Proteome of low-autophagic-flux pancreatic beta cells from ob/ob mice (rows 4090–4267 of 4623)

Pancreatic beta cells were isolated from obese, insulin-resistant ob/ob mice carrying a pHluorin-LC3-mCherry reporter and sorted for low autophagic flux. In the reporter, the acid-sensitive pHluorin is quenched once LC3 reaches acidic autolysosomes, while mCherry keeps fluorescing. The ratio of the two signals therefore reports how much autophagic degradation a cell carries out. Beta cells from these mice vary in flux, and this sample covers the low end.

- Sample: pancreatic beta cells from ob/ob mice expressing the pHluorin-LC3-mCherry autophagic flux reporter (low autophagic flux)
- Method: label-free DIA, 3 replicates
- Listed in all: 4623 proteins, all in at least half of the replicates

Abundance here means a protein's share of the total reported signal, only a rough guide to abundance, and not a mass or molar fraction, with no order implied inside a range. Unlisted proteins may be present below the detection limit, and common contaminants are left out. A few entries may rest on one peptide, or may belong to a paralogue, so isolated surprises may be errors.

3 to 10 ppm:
- Abcc10 ATP-binding cassette sub-family C member 10
- Abhd11 sn-1-specific diacylglycerol lipase ABHD11
- ABL2 Tyrosine-protein kinase ABL2
- Acsl6 Long-chain-fatty-acid--CoA ligase 6
- ADAMTS2 A disintegrin and metalloproteinase with thrombospondin motifs 2
- Adpgk ADP-dependent glucokinase
- Angel1 Protein angel homolog 1
- Angel2 Protein angel homolog 2
- Ankib1 Ankyrin repeat and IBR domain-containing protein 1
- ANKRD28 Serine/threonine-protein phosphatase 6 regulatory ankyrin repeat subunit A
- Arhgap18 Rho GTPase-activating protein 18
- Arhgap21 Rho GTPase-activating protein 21
- Arl6ip4 ADP-ribosylation factor-like protein 6-interacting protein 4
- Armc6 Armadillo repeat-containing protein 6
- Atg2b Autophagy-related protein 2 homolog B
- Atpaf1 ATP synthase mitochondrial F1 complex assembly factor 1
- Bcas3 BCAS3 microtubule associated cell migration factor
- BCL10 B-cell lymphoma/leukemia 10
- Blzf1 Golgin-45
- Borcs7 BLOC-1-related complex subunit 7
- Bsg Basigin
- C2cd5 C2 domain-containing protein 5
- Cav1 Caveolin-1
- Ccdc25 Coiled-coil domain-containing protein 25
- Ccny Cyclin-Y
- Cdc27 Cell division cycle protein 27 homolog
- CDC40 Pre-mRNA-processing factor 17
- Cdk13 Cyclin-dependent kinase 13
- Cds1 Phosphatidate cytidylyltransferase 1
- Chchd4 Mitochondrial intermembrane space import and assembly protein 40
- Chmp2b Charged multivesicular body protein 2b
- CLCN3 H(+)/Cl(-) exchange transporter 3
- Cnot10 CCR4-NOT transcription complex subunit 10
- CTBP2 C-terminal-binding protein 2
- Ctnnd2 Catenin delta-2
- D3Ertd751e UPF0462 protein C4orf33 homolog
- DCTN6 Dynactin subunit 6
- DDAH2 Putative hydrolase DDAH2
- Dhrs7b Dehydrogenase/reductase SDR family member 7B
- Dhx57 Putative ATP-dependent RNA helicase DHX57
- Dnajb14 DnaJ homolog subfamily B member 14
- DNAJC8 DnaJ homolog subfamily C member 8
- Dnmt1 DNA (cytosine-5)-methyltransferase 1
- Dohh Deoxyhypusine hydroxylase
- Dolk Dolichol kinase
- Dpf2 Zinc finger protein ubi-d4
- Dph2 2-(3-amino-3-carboxypropyl)histidine synthase subunit 2
- Dtnbp1 Dysbindin
- Eeig1 Early estrogen-induced gene 1 protein
- Epb41 Protein 4.1
- Epb41l5/Epb41l4b Band 4.1-like protein 5
- ETFRF1 Electron transfer flavoprotein regulatory factor 1
- Exd2 Exonuclease 3'-5' domain-containing protein 2
- EXOSC2 Exosome complex component RRP4
- Fam185a Protein FAM185A
- Fam210a Protein FAM210A
- Foxa2 Hepatocyte nuclear factor 3-beta
- Fry Protein furry homolog
- Gdpd1 Lysophospholipase D GDPD1
- Gipc1 PDZ domain-containing protein GIPC1
- Gpat4 Glycerol-3-phosphate acyltransferase 4
- Grcc10 Protein C10
- Hlcs Biotin--protein ligase
- Hmgn3 High mobility group nucleosome-binding domain-containing protein 3
- Hsdl1 Inactive hydroxysteroid dehydrogenase-like protein 1
- Iapp Islet amyloid polypeptide
- Ifit1 Antiviral innate immune response effector IFIT1
- Ift46 Intraflagellar transport protein 46 homolog
- INTS11 Integrator complex subunit 11
- Ints14 Integrator complex subunit 14
- Jakmip1 Janus kinase and microtubule-interacting protein 1
- JUN Transcription factor Jun
- Lama4 Laminin subunit alpha-4
- LONP2 Lon protease homolog 2, peroxisomal
- Map7d2 MAP7 domain-containing protein 2
- Matn3 Matrilin-3
- Mcur1 Mitochondrial calcium uniporter regulator 1
- MEIS3P1/MEIS3 Putative homeobox protein Meis3-like 1
- Mif4gd MIF4G domain-containing protein
- MINK1 Misshapen-like kinase 1
- Minpp1 Multiple inositol polyphosphate phosphatase 1
- Mms19 MMS19 nucleotide excision repair protein homolog
- Mre11 Double-strand break repair protein MRE11
- Mrpl49 Large ribosomal subunit protein mL49
- Mrps5 Small ribosomal subunit protein uS5m
- Mtmr10 Myotubularin-related protein 10
- Muc4 Mucin-4
- Notch3 Neurogenic locus notch homolog protein 3
- Nrcam Neuronal cell adhesion molecule
- Pafah2 Platelet-activating factor acetylhydrolase 2, cytoplasmic
- Pals1 Protein PALS1
- Paxip1 PAX-interacting protein 1
- Pcif1 mRNA (2'-O-methyladenosine-N(6)-)-methyltransferase
- Pclo Protein piccolo
- Pex5 Peroxisomal targeting signal 1 receptor
- PFDN5 Prefoldin subunit 5
- Phc2 Polyhomeotic-like protein 2
- Phip PH-interacting protein
- Phkb Phosphorylase b kinase regulatory subunit beta
- Pin4 Peptidyl-prolyl cis-trans isomerase NIMA-interacting 4
- Pip4p2 Type 2 phosphatidylinositol 4,5-bisphosphate 4-phosphatase
- Pitpnc1 Cytoplasmic phosphatidylinositol transfer protein 1
- Pnpla8 Calcium-independent phospholipase A2-gamma
- Polg2 DNA polymerase subunit gamma-2
- Ppp1r12c Protein phosphatase 1 regulatory subunit 12C
- Prmt9 Protein arginine N-methyltransferase 9
- Ptpmt1 Phosphatidylglycerophosphatase and protein-tyrosine phosphatase 1
- Pym1 Partner of Y14 and mago
- Q80WR5 UPF0688 protein C1orf174 homolog
- Q8C3W1 Uncharacterized protein C1orf198 homolog
- Ralgapa2 Ral GTPase-activating protein subunit alpha-2
- Rap1gap Rap1 GTPase-activating protein 1
- Rbm28 RNA-binding protein 28
- Rbm42 RNA-binding protein 42
- Rgl3 Ral guanine nucleotide dissociation stimulator-like 3
- Rhou Rho-related GTP-binding protein RhoU
- Rmdn2 Regulator of microtubule dynamics protein 2
- Rmnd5a E3 ubiquitin-protein ligase RMND5A
- Rnaseh1 Ribonuclease H1
- Rnf213 E3 ubiquitin-protein ligase RNF213
- Rnf31 E3 ubiquitin-protein ligase RNF31
- Rrp1 Ribosomal RNA processing protein 1 homolog A
- Samd4b Protein Smaug homolog 2
- Sdhaf1 Succinate dehydrogenase assembly factor 1, mitochondrial
- Senp3 Sentrin-specific protease 3
- Septin10 Septin-10
- Serinc1 Serine incorporator 1
- Serping1 Plasma protease C1 inhibitor
- Shroom2 Protein Shroom2
- Sigmar1 Sigma non-opioid intracellular receptor 1
- Slc25a40 Mitochondrial glutathione transporter SLC25A40
- Slc25a44 Solute carrier family 25 member 44
- Slc7a4 Cationic amino acid transporter 4
- Smarcd1 SWI/SNF-related matrix-associated actin-dependent regulator of chromatin subfamily D member 1
- Sp1 Transcription factor Sp1
- Spag9 C-Jun-amino-terminal kinase-interacting protein 4
- Specc1l Cytospin-A
- Spg21 Maspardin
- Spg7 Mitochondrial inner membrane m-AAA protease component paraplegin
- Sptlc1 Serine palmitoyltransferase 1
- Sqstm1 Sequestosome-1
- St3gal1 CMP-N-acetylneuraminate-beta-galactosamide-alpha-2,3-sialyltransferase 1
- Stim2 Stromal interaction molecule 2
- STX3 Syntaxin-3
- Suds3 Sin3 histone deacetylase corepressor complex component SDS3
- Tbck TBC domain-containing protein kinase-like protein
- Tecpr1 Tectonin beta-propeller repeat-containing protein 1
- Tigar Fructose-2,6-bisphosphatase TIGAR
- Tlcd4 TLC domain-containing protein 4
- Tma7 Translation machinery-associated protein 7
- Triobp TRIO and F-actin-binding protein
- Tsr2 Pre-rRNA-processing protein TSR2 homolog
- Ttc4 Tetratricopeptide repeat protein 4
- Ttc7b Tetratricopeptide repeat protein 7B
- TUBB2B Tubulin beta-2B chain
- Tubgcp3 Gamma-tubulin complex component 3
- Txlng Gamma-taxilin
- Tyw1 S-adenosyl-L-methionine-dependent tRNA 4-demethylwyosine synthase TYW1
- Ubr1 E3 ubiquitin-protein ligase UBR1
- Ubxn10 UBX domain-containing protein 10
- Uqcr10 Cytochrome b-c1 complex subunit 9
- Usp48 Ubiquitin carboxyl-terminal hydrolase 48
- UXS1 UDP-glucuronic acid decarboxylase 1
- Uxt Protein UXT
- Vars2 Valine--tRNA ligase, mitochondrial
- Vps41 Vacuolar protein sorting-associated protein 41 homolog
- WDR47 WD repeat-containing protein 47
- Wdr54 WD repeat-containing protein 54
- Wnt4 Protein Wnt-4
- Xrcc4 DNA repair protein XRCC4
- Yars2 Tyrosine--tRNA ligase, mitochondrial
- Yipf6 Protein YIPF6
- Zc2hc1a Zinc finger C2HC domain-containing protein 1A
- Zc3h14 Zinc finger CCCH domain-containing protein 14
- Zc3h15 Zinc finger CCCH domain-containing protein 15
- Zdhhc17 Palmitoyltransferase ZDHHC17
- Zfand2b AN1-type zinc finger protein 2B
- Znf280d/Znf280c Zinc finger protein 280D